Title: Metabolites in culture supernatant of Streptomyces sp. BK022 from Populus grown in R2A

Streptomyces sp. BK022, isolated from a poplar tree, was grown in liquid R2A medium, a low-nutrient broth containing yeast extract, peptone and casamino acids. Methanol–water extracts of the dried culture supernatant were analysed by C18 LC-MS/MS in positive mode. Molecules were identified only where their fragment spectra matched a library entry.

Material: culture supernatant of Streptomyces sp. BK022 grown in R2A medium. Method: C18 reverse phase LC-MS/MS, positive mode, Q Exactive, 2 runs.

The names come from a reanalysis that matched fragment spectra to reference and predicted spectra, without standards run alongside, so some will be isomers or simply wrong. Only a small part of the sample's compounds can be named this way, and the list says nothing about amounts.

* Deferoxamine	identified in 2 of 2 runs
* Deferrioxamine E	identified in 2 of 2 runs
* Dehydroxynocardamine	identified in 2 of 2 runs
* Cyclo(Trp-Pro)	identified in 1 of 2 runs

Deferoxamine (desferrioxamine B), desferrioxamine E and dehydroxynocardamine are linear and cyclic hydroxamate siderophores that Streptomyces use to take up iron.